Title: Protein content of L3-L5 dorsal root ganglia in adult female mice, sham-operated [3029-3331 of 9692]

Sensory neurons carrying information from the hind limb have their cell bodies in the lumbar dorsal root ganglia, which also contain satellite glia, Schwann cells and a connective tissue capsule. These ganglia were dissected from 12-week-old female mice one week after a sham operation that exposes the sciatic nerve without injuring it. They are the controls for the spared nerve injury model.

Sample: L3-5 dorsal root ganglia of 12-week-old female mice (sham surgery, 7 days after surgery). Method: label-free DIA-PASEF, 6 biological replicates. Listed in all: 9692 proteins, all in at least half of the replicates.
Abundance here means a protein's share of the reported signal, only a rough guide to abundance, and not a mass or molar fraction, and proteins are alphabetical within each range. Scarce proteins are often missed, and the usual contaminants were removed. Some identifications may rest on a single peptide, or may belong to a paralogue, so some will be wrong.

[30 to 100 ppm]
Aatk (Serine/threonine-protein kinase LMTK1); Abcc1 (Multidrug resistance-associated protein 1); Adam23 (Disintegrin and metalloproteinase domain-containing protein 23); Adcy3 (Adenylate cyclase type 3); Adgrv1/Ppl (Adhesion G-protein coupled receptor V1); Afap1l2 (Actin filament-associated protein 1-like 2); Agpat1 (1-acyl-sn-glycerol-3-phosphate acyltransferase alpha); Agpat4 (1-acyl-sn-glycerol-3-phosphate acyltransferase delta); Ak5 (Adenylate kinase isoenzyme 5); Akr1b7 (Aldo-keto reductase family 1 member B7); Alcam (CD166 antigen); Ankrd13a (Ankyrin repeat domain-containing protein 13A); Ano6 (Anoctamin-6); Aoc3 (Amine oxidase [copper-containing] 3); Arfip2 (Arfaptin-2); Arhgap17 (Rho GTPase-activating protein 17); Arhgap32 (Rho GTPase-activating protein 32); Arhgdib (Rho GDP-dissociation inhibitor 2); Arpp19/Ensa (cAMP-regulated phosphoprotein 19); Aspscr1 (Tether containing UBX domain for GLUT4); Ate1 (Arginyl-tRNA--protein transferase 1); Atp2b2 (Plasma membrane calcium-transporting ATPase 2); B3glct (Beta-1,3-glucosyltransferase).
Babam2 (BRISC and BRCA1-A complex member 2); Bicra (BRD4-interacting chromatin-remodeling complex-associated protein); Birc6 (Dual E2 ubiquitin-conjugating enzyme/E3 ubiquitin-protein ligase BIRC6); Brsk2 (Serine/threonine-protein kinase BRSK2); C9 (Complement component C9); Camk1/Camk1d (Calcium/calmodulin-dependent protein kinase type 1); Card19 (Caspase recruitment domain-containing protein 19); Cask (Peripheral plasma membrane protein CASK); Cbfb (Core-binding factor subunit beta); Cbll1 (E3 ubiquitin-protein ligase Hakai); Ccar1 (Cell division cycle and apoptosis regulator protein 1); Ccdc6 (Coiled-coil domain-containing protein 6); Ccdc91 (Coiled-coil domain-containing protein 91); Cdc42bpa (Serine/threonine-protein kinase MRCK alpha); Cdh2 (Cadherin-2); Cds1/Cds2 (Phosphatidate cytidylyltransferase 1); Celf6 (CUGBP Elav-like family member 6); Cfap410 (Cilia- and flagella-associated protein 410); Cfi (Complement factor I); Cgn (Cingulin); Chdh (Choline dehydrogenase, mitochondrial); Chmp2b (Charged multivesicular body protein 2b); Ciao1 (Probable cytosolic iron-sulfur protein assembly protein CIAO1).
Cnnm3 (Metal transporter CNNM3); Cog2 (Conserved oligomeric Golgi complex subunit 2); Cops7b (COP9 signalosome complex subunit 7b); Coq5 (2-methoxy-6-polyprenyl-1,4-benzoquinol methylase, mitochondrial); Cpeb2/Cpeb3/Cpeb4 (Cytoplasmic polyadenylation element-binding protein 2); Crebzf (CREB/ATF bZIP transcription factor); Cryzl1 (Quinone oxidoreductase-like protein 1); Csad (Cysteine sulfinic acid decarboxylase); Ctbp2 (C-terminal-binding protein 2); Ctps1 (CTP synthase 1); Ctps2 (CTP synthase 2); Ddx21 (Nucleolar RNA helicase 2); Deptor (DEP domain-containing mTOR-interacting protein); Diras2 (GTP-binding protein Di-Ras2); Dlg1 (Disks large homolog 1); Dnaja3 (DnaJ homolog subfamily A member 3, mitochondrial); Dph2 (2-(3-amino-3-carboxypropyl)histidine synthase subunit 2); Dtx3l (E3 ubiquitin-protein ligase DTX3L); Dzank1 (Double zinc ribbon and ankyrin repeat-containing protein 1); Echdc1 (Ethylmalonyl-CoA decarboxylase); Eif2ak2 (Interferon-induced, double-stranded RNA-activated protein kinase); Elp3 (Elongator complex protein 3); Emc10 (ER membrane protein complex subunit 10).
Emilin3 (EMILIN-3); Enpp1 (Ectonucleotide pyrophosphatase/phosphodiesterase family member 1); Enpp4 (Bis(5'-adenosyl)-triphosphatase enpp4); Entpd5 (Ectonucleoside triphosphate diphosphohydrolase 5); Erg28 (Ergosterol biosynthetic protein 28 homolog); Etnk1 (Ethanolamine kinase 1); Exoc1 (Exocyst complex component 1); F11r (Junctional adhesion molecule A); Fads3 (Fatty acid desaturase 3); Fam169a (Soluble lamin-associated protein of 75 kDa); Fam91a1 (Protein FAM91A1); Fbxo22 (F-box only protein 22); Folh1 (Glutamate carboxypeptidase 2); Frmd4a (FERM domain-containing protein 4A); Fut8 (Alpha-(1,6)-fucosyltransferase); Galm (Galactose mutarotase); Gcc1 (GRIP and coiled-coil domain-containing protein 1); Gclc (Glutamate--cysteine ligase catalytic subunit); Gcsh (Glycine cleavage system H protein, mitochondrial); Gfm2 (Ribosome-releasing factor 2, mitochondrial); Glb1 (Beta-galactosidase); Glrx5 (Glutaredoxin-related protein 5, mitochondrial); Glyr1 (Cytokine-like nuclear factor N-PAC).
Gns (N-acetylglucosamine-6-sulfatase); Golga5 (Golgin subfamily A member 5); Gpc4/Gpc6 (Glypican-4); Grsf1 (G-rich sequence factor 1); Gstm7 (Glutathione S-transferase Mu 7); Gtpbp1 (GTP-binding protein 1); Gys1 (Glycogen [starch] synthase, muscle); H2-Ab1; Hck (Tyrosine-protein kinase HCK); Hdac2 (Histone deacetylase 2); Hip1 (Huntingtin-interacting protein 1); Hmcn2 (Hemicentin-2); Hs2st1 (Heparan sulfate 2-O-sulfotransferase 1); Ifit3 (Interferon-induced protein with tetratricopeptide repeats 3); Ifitm3 (Interferon-induced transmembrane protein 3); Igfbp7 (Insulin-like growth factor-binding protein 7); Ilvbl (2-hydroxyacyl-CoA lyase 2); Ipo9 (Importin-9); Irgq (Immunity-related GTPase family Q protein); Isoc2a (Isochorismatase domain-containing protein 2A); Itfg1 (T-cell immunomodulatory protein); Itga1 (Integrin alpha-1); Itih4 (Inter alpha-trypsin inhibitor, heavy chain 4).
Jagn1 (Protein jagunal homolog 1); Jak1 (Tyrosine-protein kinase JAK1); Khdrbs3 (KH domain-containing, RNA-binding, signal transduction-associated protein 3); Kif1b (Kinesin-like protein KIF1B); Krtcap2 (Dolichyl-diphosphooligosaccharide--protein glycosyltransferase subunit KCP2); Larp4b (La-related protein 4B); Leo1 (RNA polymerase-associated protein LEO1); Lifr (Leukemia inhibitory factor receptor); Lpcat3 (Lysophospholipid acyltransferase 5); Lpcat4 (Lysophospholipid acyltransferase LPCAT4); Lsmem1 (Leucine-rich single-pass membrane protein 1); Magi1 (Membrane-associated guanylate kinase, WW and PDZ domain-containing protein 1); Map1s (Microtubule-associated protein 1S); Mat1a/Mat2a (S-adenosylmethionine synthase isoform type-1); Mblac2 (Acyl-coenzyme A thioesterase MBLAC2); Mboat2 (Membrane-bound glycerophospholipid O-acyltransferase 2); Mfap2 (Microfibrillar-associated protein 2); Mia2 (Melanoma inhibitory activity protein 2); Mlf2 (Myeloid leukemia factor 2); Mlip (Muscular LMNA-interacting protein); Mlst8 (Target of rapamycin complex subunit LST8); Mmaa (Methylmalonic aciduria type A homolog, mitochondrial); Mmgt1 (ER membrane protein complex subunit 5).
Mpp3 (MAGUK p55 subfamily member 3); Mprip (Myosin phosphatase Rho-interacting protein); Mras (Ras-related protein M-Ras); Mrpl18 (Large ribosomal subunit protein uL18m); Mrpl23 (Large ribosomal subunit protein uL23m); Mrpl58 (Large ribosomal subunit protein mL62); Mrps22 (Small ribosomal subunit protein mS22); Mrs2 (Magnesium transporter MRS2 homolog, mitochondrial); Mtatp6 (ATP synthase F(0) complex subunit a); Mtmr7 (Phosphatidylinositol-3-phosphate phosphatase MTMR7); Mturn (Maturin); Nagk (N-acetyl-D-glucosamine kinase); Nck1 (SH2/SH3 adapter protein Nck1); Ncoa7 (Nuclear receptor coactivator 7); Nebl; Nedd8 (Ubiquitin-like protein NEDD8); Ngfr (Tumor necrosis factor receptor superfamily member 16); Ngly1 (Peptide-N(4)-(N-acetyl-beta-glucosaminyl)asparagine amidase); Nme3 (Nucleoside diphosphate kinase 3); Npepl1 (Probable aminopeptidase NPEPL1); Nudcd1 (NudC domain-containing protein 1); Nudt5 (ADP-sugar pyrophosphatase); Nup133 (Nuclear pore complex protein Nup133).
Nup54 (Nuclear pore complex protein Nup54); Odr4 (Protein odr-4 homolog); Ogfod3 (2-oxoglutarate and iron-dependent oxygenase domain-containing protein 3); Os9 (Protein OS-9); Osbpl10/Osbpl11 (Oxysterol-binding protein-related protein 10); P2rx3 (P2X purinoceptor 3); Pam16 (Mitochondrial import inner membrane translocase subunit TIM16); Paqr9 (Membrane progesterone receptor epsilon); Pcnp (PEST proteolytic signal-containing nuclear protein); Pdia5 (Protein disulfide-isomerase A5); Pdpr (Pyruvate dehydrogenase phosphatase regulatory subunit, mitochondrial); Pex11b (Peroxisomal membrane protein 11B); Pex5 (Peroxisomal targeting signal 1 receptor); Pfas (Phosphoribosylformylglycinamidine synthase); Pfdn1 (Prefoldin subunit 1); Pgap1 (GPI inositol-deacylase); Pgm3 (Phosphoacetylglucosamine mutase); Pgs1 (CDP-diacylglycerol--glycerol-3-phosphate 3-phosphatidyltransferase, mitochondrial); Pi4k2a (Phosphatidylinositol 4-kinase type 2-alpha); Pick1 (PRKCA-binding protein); Pigk (GPI-anchor transamidase); Pigt (GPI-anchor transamidase component PIGT); Pkn1 (Serine/threonine-protein kinase N1).
Plekha6 (Pleckstrin homology domain-containing family A member 6); Plod3 (Multifunctional procollagen lysine hydroxylase and glycosyltransferase LH3); Plxna1 (Plexin-A1); Pmpcb (Mitochondrial-processing peptidase subunit beta); Pofut1 (GDP-fucose protein O-fucosyltransferase 1); Poldip3 (Polymerase delta-interacting protein 3); Polr2a (DNA-directed RNA polymerase II subunit RPB1); Ppp2r2d (Serine/threonine-protein phosphatase 2A 55 kDa regulatory subunit B delta isoform); Prkab2 (5'-AMP-activated protein kinase subunit beta-2); Prkag2 (5'-AMP-activated protein kinase subunit gamma-2); Prpf31 (U4/U6 small nuclear ribonucleoprotein Prp31); Prpf4 (U4/U6 small nuclear ribonucleoprotein Prp4); Prrc2a (Protein PRRC2A); Psmb10 (Proteasome subunit beta type-10); Pten (Phosphatidylinositol 3,4,5-trisphosphate 3-phosphatase and dual-specificity protein phosphatase PTEN); Ptgis (Prostacyclin synthase); Pum1 (Pumilio homolog 1); Pym1 (Partner of Y14 and mago); Rab3gap1 (Rab3 GTPase-activating protein catalytic subunit); Rabgap1 (Rab GTPase-activating protein 1); Rabgef1 (Rab5 GDP/GTP exchange factor); Rabif (Guanine nucleotide exchange factor MSS4); Rap1gap (Rap1 GTPase-activating protein 1).
Rars2 (Probable arginine--tRNA ligase, mitochondrial); Rbck1 (RanBP-type and C3HC4-type zinc finger-containing protein 1); Rbmxl1 (RNA binding motif protein, X-linked-like-1); Relch (RAB11-binding protein RELCH); Rfc4 (Replication factor C subunit 4); Rgs9bp (Regulator of G-protein signaling 9-binding protein); Rint1 (RAD50-interacting protein 1); RO60 (RNA-binding protein Ro60); Rock1/Rock2 (Rho-associated protein kinase 1); Rps6ka2 (Ribosomal protein S6 kinase alpha-2); Rrp7a (Ribosomal RNA-processing protein 7 homolog A); Rtn4ip1 (NAD(P)H oxidoreductase RTN4IP1, mitochondrial); Rufy1 (RUN and FYVE domain-containing protein 1); Rwdd1 (RWD domain-containing protein 1); Sacs (Sacsin); Sap18 (Histone deacetylase complex subunit SAP18); Sarm1 (NAD(+) hydrolase SARM1); Scd1/Scd2 (Acyl-CoA desaturase 1); Scg2 (Secretogranin-2); Scrib (Protein scribble homolog); Serpind1 (Heparin cofactor 2); Sf3b4 (Splicing factor 3B subunit 4); Shoc2 (Leucine-rich repeat protein SHOC-2).
Sirpa (Tyrosine-protein phosphatase non-receptor type substrate 1); Slc25a13 (Electrogenic aspartate/glutamate antiporter SLC25A13, mitochondrial); Slk (STE20-like serine/threonine-protein kinase); Slmap (Sarcolemmal membrane-associated protein); Smarca2/Smarca4 (SWI/SNF-related matrix-associated actin-dependent regulator of chromatin subfamily A member 2); Smc1a (Structural maintenance of chromosomes protein 1A); Smc3 (Structural maintenance of chromosomes protein 3); Smg1 (Serine/threonine-protein kinase SMG1); Smim1 (Small integral membrane protein 1); Snx32 (Sorting nexin-32); Sos1 (Son of sevenless homolog 1); Spryd7 (SPRY domain-containing protein 7); Srd5a3 (Polyprenal reductase); Srpx (Sushi-repeat-containing protein SRPX); St8sia3 (Alpha-N-acetylneuraminate alpha-2,8-sialyltransferase ST8SIA3); Stat2 (Signal transducer and activator of transcription 2); Sugp2 (SURP and G-patch domain-containing protein 2); Sun1 (SUN domain-containing protein 1); Syne1 (Nesprin-1); Syne2 (Nesprin-2); Syt11 (Synaptotagmin-11); Tarbp2 (RISC-loading complex subunit TARBP2); Tars2 (Threonine--tRNA ligase, mitochondrial).
Tbc1d9b (TBC1 domain family member 9B); Tbl1x (F-box-like/WD repeat-containing protein TBL1X); Tbl3 (Transducin beta-like protein 3); Tcf20 (Transcription factor 20); Tcf25 (Ribosome quality control complex subunit TCF25); Terf2 (Telomeric repeat-binding factor 2); Tesc (Calcineurin B homologous protein 3); Tgoln1 (Trans-Golgi network integral membrane protein 1); Tlcd4 (TLC domain-containing protein 4); Tmem11 (Transmembrane protein 11, mitochondrial); Tmem126a (Transmembrane protein 126A); Tmem160 (Transmembrane protein 160); Tmem161b (Transmembrane protein 161B); Tmem63b (Mechanosensitive cation channel TMEM63B); Tmem9/Tmem9b (Proton-transporting V-type ATPase complex assembly regulator TMEM9); Tmprss11b (Transmembrane protease serine 11B-like protein); Tnfaip8l1 (Tumor necrosis factor alpha-induced protein 8-like protein 1); Trappc10 (Trafficking protein particle complex subunit 10); Trappc4 (Trafficking protein particle complex subunit 4); Trim11 (E3 ubiquitin-protein ligase TRIM11); Trmt112 (Multifunctional methyltransferase subunit TRM112-like protein); Tsnax (Translin-associated protein X); Ttc23l (Tetratricopeptide repeat protein 23-like).
Ttc5 (Tetratricopeptide repeat protein 5); Ttll12 (Tubulin--tyrosine ligase-like protein 12); Txlna (Alpha-taxilin); Ubac2 (Ubiquitin-associated domain-containing protein 2); Ube4a (Ubiquitin conjugation factor E4 A); Ubqln1/Ubqln2 (Ubiquilin-1); Ubxn4 (UBX domain-containing protein 4); Uck1 (Uridine-cytidine kinase 1); Uckl1 (Uridine-cytidine kinase-like 1); Ufm1 (Ubiquitin-fold modifier 1); Ufsp2 (Ufm1-specific protease 2); Ugdh (UDP-glucose 6-dehydrogenase); Uprt (Uracil phosphoribosyltransferase homolog); Usp19 (Ubiquitin carboxyl-terminal hydrolase 19); Usp47 (Ubiquitin carboxyl-terminal hydrolase 47); Uvrag (UV radiation resistance-associated protein); Vamp3 (Vesicle-associated membrane protein 3); Vamp5 (Vesicle-associated membrane protein 5); Vamp7 (Vesicle-associated membrane protein 7); Vasp (Vasodilator-stimulated phosphoprotein); Vps11 (Vacuolar protein sorting-associated protein 11 homolog); Vps26c (Vacuolar protein sorting-associated protein 26C); Vps52 (Vacuolar protein sorting-associated protein 52 homolog).
Vti1a (Vesicle transport through interaction with t-SNAREs homolog 1A); Wasf2 (Actin-binding protein WASF2); Wdr11 (WD repeat-containing protein 11); Znfx1 (NFX1-type zinc finger-containing protein 1).